## clpX – ATP-dependent Clp protease ATP-binding subunit ClpX, Helicobacter pylori

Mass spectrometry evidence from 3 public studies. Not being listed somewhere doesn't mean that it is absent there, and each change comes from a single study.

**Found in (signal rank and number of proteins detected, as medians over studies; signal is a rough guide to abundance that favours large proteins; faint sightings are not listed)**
- cultured cells	no. 170 of 1100 (3 studies, 120 to 300)

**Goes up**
- shaving supernatant of live Helicobacter pylori strain J99 cells; trypsin shaving vs no trypsin, 10 min, unfixed cells: 3.1× (n=4)
- shaving supernatant of live Helicobacter pylori strain J99 cells; trypsin shaving vs no trypsin, 20 min, unfixed cells: 3.6× (n=4)
- shaving supernatant of live Helicobacter pylori strain J99 cells; trypsin shaving vs no trypsin, 30 min, unfixed cells: 3.4× (n=4)
- shaving supernatant of live Helicobacter pylori strain J99 cells; trypsin shaving vs no trypsin, 10 min, PFA-fixed cells: 1.8× (n=4)
- shaving supernatant of live Helicobacter pylori strain J99 cells; trypsin shaving vs no trypsin, 30 min, PFA-fixed cells: 1.9× (n=4)